# Homo sapiens Dual specificity protein kinase CLK4 (CLK4) [Q9HAZ1]

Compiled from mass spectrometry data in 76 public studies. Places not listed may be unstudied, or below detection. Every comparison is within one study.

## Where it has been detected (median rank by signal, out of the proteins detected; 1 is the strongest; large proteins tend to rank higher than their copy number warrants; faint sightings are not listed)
HMC3 cells — rank 1200 of 8200 (1 study)
sperm — rank 1600 of 3600 (2 studies, 1400 to 1900)
CD4+ T cells — rank 3400 of 7700 (1 study)
RKO cells — rank 3300 of 5900 (1 study)
HEK293T cells — rank 4300 of 9100 (2 studies, 2300 to 6400)
MIA PaCa-2 cells — rank 3300 of 5100 (1 study)
stem cell-derived islets — rank 3200 of 4700 (1 study)
glioma stem cells — rank 4700 of 8500 (2 studies, 4400 to 5100)
PANC-1 cells — rank 4800 of 8500 (2 studies, 3900 to 5700)
NCI-H660 cells — rank 5100 of 9500 (1 study)
A673 cells — rank 4300 of 6300 (1 study)
2-cell embryo — rank 4200 of 6100 (1 study)
MCF7 cells — rank 4800 of 7700 (2 studies, 4200 to 5300)
SH-SY5Y cells — rank 4700 of 7000 (2 studies, 4300 to 5100)
Huh7 cells — rank 4800 of 7400 (1 study)
KYSE-270 cells — rank 5100 of 8300 (1 study)
OV231 cells — rank 4800 of 7200 (1 study)
induced pluripotent stem cells — rank 5100 of 8000 (1 study)
T47D cells — rank 4800 of 6900 (1 study)
lymphoma cell lines — rank 5500 of 9100 (1 study)
A549 cells — rank 5200 of 7900 (5 studies, 3200 to 6500)
A549 cells (Homo sapiens with Influenza A virus) — rank 5500 of 8800 (2 studies, 5300 to 5800)
MCF10A cells — rank 5300 of 7800 (2 studies, 4200 to 6400)
Flp-In T-REx 293 cells — rank 5500 of 8300 (1 study)
RC-K8 cells — rank 5500 of 7800 (1 study)
PSN1 cells — rank 5800 of 8900 (1 study)
MDA-MB-231 cells — rank 6000 of 9400 (1 study)
1321N1 cells — rank 6600 of 11000 (1 study)
iPSC-derived cardiomyocytes — rank 7300 of 11000 (1 study)
LS180 cells — rank 7300 of 11000 (1 study)

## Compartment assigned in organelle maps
nucleus — NCI-H1568 cells, NCI-H1975 cells, NCI-H2009 cells, HEK293 cells
nucleus, including nucleolus — HCC827 cells, MCF7 cells

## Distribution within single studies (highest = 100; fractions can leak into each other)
BT-549 cells 100, HCC1937 cells 83, MCF7 cells 78, LCC2 cells 77, down to HCC70 cells 54
MOLT-13 cells 100, TMD5 cells 86, DND-41 cells 86, COG-LL-317 cells 84, down to CCRF-CEM cells 41

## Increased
DZNep vs vehicle, mock-infected, in human A549-ACE2 cells: 1.6x (n=4)
CB039 (24 h) vs DMSO, in human HCT-116 colon cancer cells: 4.9x (n=4)
CB093 (24 h) vs DMSO, in human HCT-116 colon cancer cells: 3x (n=4)
auxin-induced UPF1 depletion (15 h) vs DMSO, in human HCT116 cells with auxin-inducible degron-tagged UPF1: 1.9x (n=5)
auxin-induced UPF1 depletion (18 h) vs DMSO, in human HCT116 cells with auxin-inducible degron-tagged UPF1: 1.6x (n=5)
auxin-induced UPF1 depletion (24 h) vs DMSO, in human HCT116 cells with auxin-inducible degron-tagged UPF1: 3.4x (n=4)
hypoxia (1% O2, 1 week) vs normoxia (21% O2), in human HEK293 wild-type cells: 1.8x (n=3)
chronic heat stress 39 °C for 1 day vs 37 °C, wild type, in human HEK293T cells: 1.7x (n=3)
chronic heat stress 39 °C for 1 day vs 37 °C, Hsp90α knockout, in human HEK293T cells: 1.8x (n=3)
chronic heat stress 39 °C for 1 day vs 37 °C, Hsp90β knockout, in human HEK293T cells: 2.2x (n=3)
narciclasine (24 h) vs DMSO, in human HMC3 microglial cells: 1.6x (n=3)
Torin2 (24 h) vs DMSO, in human HMC3 microglial cells: 3.8x (n=3)
NCGC-6782 (1 µM, 24 h) vs DMSO, in human HT-1080 cells: 4.7x (n=4)
day 7 of differentiation vs day 0 iPSCs, in human Ff-I01 iPSCs differentiated into hepatocyte-like cells in 2D culture: 3.2x (n=3)
day 9 of differentiation vs day 0 iPSCs, in human Ff-I01 iPSCs differentiated into hepatocyte-like cells in 2D culture: 2x (n=3)
day 11 of differentiation vs day 0 iPSCs, in human Ff-I01 iPSCs differentiated into hepatocyte-like cells in 2D culture: 1.7x (n=3)
day 17 of differentiation vs day 0 iPSCs, in human Ff-I01 iPSCs differentiated into hepatocyte-like cells in 2D culture: 3.4x (n=2)
day 21 of differentiation vs day 0 iPSCs, in human Ff-I01 iPSCs differentiated into hepatocyte-like cells in 2D culture: 3.1x (n=3)
co-culture with neural progenitor cells vs spheroids alone, in human MCF-7 breast cancer cells FACS-sorted from 3D spheroids: 1.4x (n=4)
tamoxifen-resistant (TAMR) vs parental, both serum-starved and unstimulated, in human MCF7 breast cancer cells: 2x (n=3)
talazoparib (50 nM, 48 h) vs DMSO, in human MEL202 uveal melanoma cells with SF3B1 R625G mutation: 1.4x (n=3)
palbociclib (24 h) vs DMSO, in human MM.1S multiple myeloma cells: 1.6x (n=2)
IFN-γ (48 h) vs no IFN-γ, both with negative control siRNA, in human NCI-H1944 lung adenocarcinoma cells: 1.3x (n=3)
day 59 duct-like organoids vs day 13 pancreatic progenitors, in pancreatic cells differentiated in vitro from human embryonic stem cell line HUES8: 1.3x (n=3)
5 uM brequinar (24 h) vs DMSO, in human PaTu-8902 pancreatic cancer cells: 1.3x (n=3)
500 nM brequinar (7 days) vs DMSO, in human PaTu-8902 pancreatic cancer cells: 1.5x (n=3)
5 uM brequinar (7 days) vs DMSO, in human PaTu-8902 pancreatic cancer cells: 1.8x (n=3)
5 uM brequinar (24 h) vs DMSO, in human PaTu-8988T pancreatic cancer cells: 1.9x (n=3)
compound T (48 h) vs DMSO, in human PC3 cells: 1.5x (n=3)
JNJ-64619178 plus indisulam (96 h) vs DMSO, in human PSN1 pancreatic cancer cells: 2.1x (n=8)
10 µM TBBPA vs DMSO (8 days), in in vitro differentiated human SGBS adipocytes: 2.3x (n=4)
temozolomide for 6 days vs untreated, in human U251 glioblastoma cells under continuous temozolomide treatment: 1.7x (n=5)
temozolomide for 10 days vs untreated, in human U251 glioblastoma cells under continuous temozolomide treatment: 1.6x (n=5)

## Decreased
cisplatin vs dimethylformamide vehicle, in human A549 lung carcinoma cells: 1.6x (n=5)
EBV infection (4 days) vs uninfected, in primary B cells isolated from human peripheral blood and cultured: 1.9x (n=3)
FLAG-UPF3A overexpression vs wild type, in human HEK293 cells: quantified only in wild type (n=4)
day 2 vs day 0 of neuronal differentiation, in H9 human embryonic stem cells differentiating into induced neurons by NGN2 induction: 1.5x (n=2)
day 4 vs day 0 of neuronal differentiation, in H9 human embryonic stem cells differentiating into induced neurons by NGN2 induction: 2.4x (n=2)
day 6 vs day 0 of neuronal differentiation, in H9 human embryonic stem cells differentiating into induced neurons by NGN2 induction: 2.9x (n=2)
day 8 vs day 0 of neuronal differentiation, in H9 human embryonic stem cells differentiating into induced neurons by NGN2 induction: 3.3x (n=2); this study has 2 more such comparisons
passage 0 vs day 17 of differentiation, in human induced pluripotent stem cells differentiated into keratinocytes in culture: 1.8x (n=5)
long-term estrogen-deprived (LTED) cells in their own estrogen-free medium vs parental cells in normal medium, in human MCF7 breast cancer cells: 1.8x (n=3)
wheldone (1 µM, 24 h) vs DMSO, in human OVCAR3 ovarian cancer cells: 1.5x (n=3)
day 3 vs day 0 of neuronal induction, 2D culture, in human ReNcell neural stem cells differentiated into neurons: 1.4x (n=2)
day 8 vs day 0 of neuronal induction, 2D culture, in human ReNcell neural stem cells differentiated into neurons: 1.4x (n=2)
day 18 vs day 0 of neuronal induction, 2D culture, in human ReNcell neural stem cells differentiated into neurons: 1.6x (n=2)

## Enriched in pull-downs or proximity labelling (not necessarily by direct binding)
SpCas9-Flag pull-down vs negative control pull-down, in anti-FLAG pull-downs from human DU145 cells: 4.9x (n=3)
XO44 probe pull-down vs no-probe control, in XO44 probe pull-downs from human HEK293T cells: quantified only in Probe only (n=2)
XO44 probe vs no probe, in XO44 kinase-probe pull-downs from human HEK293T cells: quantified only in probe only (n=2)
SRSF7-GFP pull-down vs GFP alone, both with DMSO-free untreated cells, in anti-GFP pull-downs from human MDA-MB-231 cells expressing SRSF7-GFP vs anti-GFP pull-downs from human MDA-MB-231 cells expressing GFP: quantified only in SRSF7-GFP DMSO (n=4)
1 µM XO44 probe vs no probe (DMSO only), in XO44 probe pull-downs from human MV4-11 cells: quantified only in Probe only (n=2)

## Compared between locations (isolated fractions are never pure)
nucleus vs cytosol, resting cells, in Homo sapiens CD4+ T cells: 5.9x higher (n=3)

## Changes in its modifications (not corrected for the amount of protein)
S136 phosphorylation (Q9HAZ1): hypoxia and glucose deprivation vs normoxia and glucose-replete, in human 5637 bladder cancer cells: 2.9x higher (n=3)
S136 phosphorylation (Q9HAZ1): 500 nM HSND80 (24 h) vs DMSO, in human MDA-MB-231 breast cancer cells: 4.1x higher (n=4)
S136 phosphorylation (Q9HAZ1): brigatinib (2.5 µM, 24 h) vs untreated, in human OVCAR-8 ovarian cancer cells: 2.1x higher (n=3)
S136 phosphorylation (Q9HAZ1): LB-100 (4 µM, 12 h) vs untreated, in human SW-480 colorectal adenocarcinoma cells: 1.9x lower (n=4)
S136 phosphorylation (Q9HAZ1): 10 µM L41 (72 h) vs untreated, in human U251 glioblastoma cells: 5.1x higher (n=4)
S136 phosphorylation (Q9HAZ1): 10 µM ALGERNON (72 h) vs untreated, in human U251 glioblastoma cells: 5.1x higher (n=4)
S138 phosphorylation (Q9HAZ1): cisplatin for 24 h vs untreated, V5-CT45 cells, in human OVCAR5 ovarian cancer cells: 4.8x higher (n=4)
S138 phosphorylation (Q9HAZ1): DYRK1B-SFB overexpression (doxycycline, 36 h) vs DYRK1B control line, in human RPE1 epithelial cells: 1.4x lower (n=2)
S138 phosphorylation (Q9HAZ1): LB-100 (4 µM, 12 h) vs untreated, in human SW-480 colorectal adenocarcinoma cells: 2.7x lower (n=4)
S138 phosphorylation (Q9HAZ1): 10 µM ALGERNON (72 h) vs untreated, in human U251 glioblastoma cells: 3.9x higher (n=4)
S151 phosphorylation (Q9HAZ1): brigatinib (2.5 µM, 24 h) vs untreated, in human OVCAR-8 ovarian cancer cells: 3.3x higher (n=3)
S339 phosphorylation (Q9HAZ1): Salmonella infection for 2 h vs 30 min, in human HCT116 cells: 1.7x higher (n=3)
S35 phosphorylation (Q9HAZ1): 8 days vs 0 min of differentiation, in human pluripotent stem cells differentiating into cerebral organoids: 1.5x lower (n=4)
T340 phosphorylation (Q9HAZ1): Salmonella infection for 2 h vs 30 min, in human HCT116 cells: 1.8x higher (n=3)